# Homo sapiens Unconventional myosin-Ia (MYO1A)

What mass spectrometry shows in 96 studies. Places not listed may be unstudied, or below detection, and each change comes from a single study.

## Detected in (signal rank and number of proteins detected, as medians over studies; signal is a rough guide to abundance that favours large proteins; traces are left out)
- ileum  #190 of 3500 (1 study)
- small intestine epithelium  #100 of 890 (1 study)
- ileal surface epithelium  #130 of 1100 (1 study)
- terminal ileum  #160 of 1500 (1 study)
- jejunal mucosa  #340 of 6400 (1 study)
- jejunal enterocytes  #400 of 6200 (1 study)
- colon goblet cells  #480 of 6800 (1 study)
- stool  #140 of 370 (1 study)
- intestine  #390 of 2400 (2 studies, 360 to 420)
- feces  #200 of 610 (1 study)
- 3D intestinal model  #330 of 1100 (1 study)
- pancreatic stroma  #770 of 5300 (1 study)
- transplanted colon organoids  #820 of 4700 (1 study)
- colon mucosa  #800 of 3700 (4 studies, 720 to 1000)
- SW1463 cells  #1300 of 8600 (1 study)
- AsPC-1 cells  #890 of 4000 (3 studies, 290 to 1000)
- duodenum  #540 of 1300 (2 studies, 520 to 550)
- 3D intestinal model (Homo sapiens with Entamoeba histolytica)  #570 of 1200 (1 study)
- BE(2)-C cells  #1500 of 7400 (1 study)
- intestinal organoid monolayers (Homo sapiens with microbial community)  #1400 of 6300 (1 study)
- colon  #1200 of 4400 (6 studies, 580 to 2800)
- metastatic pancreatic ductal adenocarcinoma tumor  #1600 of 7000 (1 study)
- Caco-2 cells  #1300 of 3900 (2 studies, 1100 to 1400)
- amniotic fluid  #840 of 1700 (2 studies, 570 to 1100)
- HepG2 cells  #1600 of 5400 (6 studies, 1000 to 5900)
- colon organoids  #1900 of 7500 (1 study)
- exocrine pancreas parenchyma  #1800 of 5900 (1 study)
- colorectal adenoma  #1800 of 5200 (2 studies, 920 to 2600)
- 786-O cells  #1100 of 1600 (1 study)
- colorectal cancer organoids  #2300 of 6300 (2 studies, 1700 to 2800)
- NUGC-4 cells  #1400 of 2300 (1 study)
- AGS cells  #2100 of 5200 (2 studies, 1800 to 2500)
- ascending colon  #1400 of 2300 (1 study)
- colorectal tumor  #2200 of 5100 (4 studies, 1800 to 2400)
- medulloblastoma  #2700 of 7200 (1 study)
- placenta  #1600 of 2500 (1 study)
- esophagus  #2200 of 4600 (2 studies, 1500 to 2900)
- feces (microbial community with Homo sapiens)  #1800 of 3000 (1 study)
- LS1034 cells  #3000 of 7900 (1 study)
- Huh1 cells  #2600 of 5900 (2 studies, 2500 to 2700)
- C3A cells  #2000 of 3400 (1 study)
- iPSC-derived macrophages  #3500 of 9100 (1 study)
- T cells  #2900 of 5400 (1 study)
- pancreas  #2900 of 5400 (2 studies, 2700 to 3100)
- gastric cancer cell lines  #3400 of 7500 (1 study)
- naive T cells  #3000 of 5400 (1 study)
- patient-derived tumoroids  #3300 of 6600 (1 study)
- SNU-387 cells  #3400 of 6300 (2 studies, 3200 to 3600)
- Huh7 cells  #4000 of 8200 (3 studies, 3600 to 4200)
- enteroids  #3500 of 6300 (1 study)
- jejunal enteroids  #3700 of 6700 (1 study)
- intestinal epithelial cell monolayers  #3400 of 5500 (1 study)
- melanoma  #3200 of 4800 (1 study)
- choroid plexus organoids  #3800 of 6300 (1 study)
- ovarian tumor  #3900 of 6400 (1 study)
- memory T cells  #3700 of 5500 (1 study)
- iPSC-derived cardiomyocytes  #3900 of 6000 (1 study)
- Huh7 cells (Homo sapiens with MERS coronavirus)  #4400 of 6900 (1 study)
- Huh7 cells (Homo sapiens with SARS coronavirus)  #4300 of 6500 (1 study)
- LS180 cells  #5800 of 11000 (1 study)
- MIA PaCa-2 cells  #5500 of 8600 (1 study)

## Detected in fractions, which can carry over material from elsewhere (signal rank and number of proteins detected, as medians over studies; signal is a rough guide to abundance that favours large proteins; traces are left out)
- Caco-2 cells, membranes  #210 of 2600 (1 study)
- amniotic fluid, extracellular vesicles  #350 of 3400 (3 studies, 110 to 540)
- Caco-2 cells, extracellular vesicles  #470 of 1700 (1 study)
- NCCIT cells, membranes  #970 of 3400 (1 study)

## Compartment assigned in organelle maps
- cytoplasm  HCT116 cells

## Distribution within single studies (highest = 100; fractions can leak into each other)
- large intestine cancer cell lines 100, autonomic ganglia cancer cell lines 24
- Caco-2 cells membranes 100
- HuH-1 cells 100, HepG2 cells 62, HuH-6 cells 62, Huh7 cells 52, down to HLE cells 32
- AsPC-1 cells 100, Panc 10.05 cells 3, MIA PaCa-2 cells 1, SW1990 cells 1
- HuH-1 cells 100, HepG2 cells 62, Huh-6 cells 62, Huh7 cells 52, down to HLE cells 32
- terminal ileum 100, proximal colon 7, distal colon 3

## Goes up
- differentiated epithelial cells of human colon organoids grown in vitro vs stem cells of human colon organoids grown in vitro; differentiated cells vs stem cells: 2x (n=3)
- human colorectal cancer patient-derived organoid cells; IKKα knockout vs wild type: 6.7x (n=3)
- microdissected parenchymal regions of pancreas from pancreatic ductal adenocarcinoma patients; neoplastic parenchyma vs histologically healthy acinar parenchyma: 2x (n=9)
- human jejunal enteroids derived from adult stem cells; basal-out suspension culture vs Matrigel culture, both in differentiation medium for 6 days: 9.2x (n=4)
- human jejunal enteroids derived from adult stem cells; apical-out suspension culture vs Matrigel culture, both in differentiation medium for 6 days: 20x (n=4)
- laser-microdissected cells from formalin-fixed prostate tissue of a patient with signet ring cell carcinoma; signet ring carcinoma cells vs non-cancerous epithelial cells: quantified only in signet ring cells (n=3)

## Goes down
- human 22Rv1 prostate cancer cells expressing CRISPRi; PTGES3 CRISPRi knockdown vs control sgRNA: 1.9x (n=3)
- extracellular vesicles isolated from human amniotic fluid; term vs second trimester gestation: 4.5x (n=6)
- ascending colon biopsies from pediatric patients; ulcerative colitis affected area vs control: 3.1x (n=30)
- human C3A hepatocellular carcinoma cells; 3D culture vs 2D culture: 2.9x (n=3)
- human Caco-2 cells; TNFa-mix vs untreated: 1.5x (n=6)
- extracellular vesicles isolated from the interstitium of human colon tissue; colon tumour vs non-tumour mucosa: 3.2x (n=10)
- formalin-fixed paraffin-embedded tissue from colorectal cancer patients; primary colorectal cancer tumour vs normal colon tissue: 2.4x (n=16)
- colon tissue of patients with metastatic colorectal cancer; primary colorectal carcinoma vs normal adjacent mucosa: 4.4x (n=4)
- colon tissue from colorectal cancer patients; colorectal cancer tumor vs adjacent normal tissue: 2.5x (n=45)
- colorectal carcinoma tissue vs colorectal adenoma tissue; colorectal cancer vs adenoma: 1.6x (n=30)
- colorectal adenocarcinoma tissue of colorectal cancer patients vs colonic mucosa of colorectal cancer patients; colorectal adenocarcinoma vs matched benign colonic mucosa: 3.8x (n=15)
- human Huh7 hepatoma cells; MERS-CoV infection (24 h) vs mock: 1.3x (n=3)
- human Huh7.5 hepatoma cells transduced with lentivirus; Zika virus infection vs mock, in empty-vector control cells: 4.4x (n=4)
- ileal biopsies from patients with Crohn's disease; ulcer edge vs paired non-involved tissue: 1.6x (n=8)
- human intestine tissue; ischemia-reperfusion stage 2 vs normal tissue: 2.5x (n=3)
- human iPSC-derived microglia-like cells; 1000 nM PTN vs untreated: 2x (n=4)
- liver tissue of patients with metastatic colorectal cancer vs colon tissue of patients with metastatic colorectal cancer; liver metastasis vs normal adjacent colon mucosa: 5.2x (n=4)
- human NCI-H1944 lung adenocarcinoma cells; IFN-γ (48 h) vs no IFN-γ, both with PTP4A1 siRNA: 1.3x (n=3)
- human UM-Chor1 chordoma cells expressing Cas9; TBXT-inhibiting DARPin D4 vs control DARPin E3_5, both with non-targeting sgRNA: quantified only in control (n=3)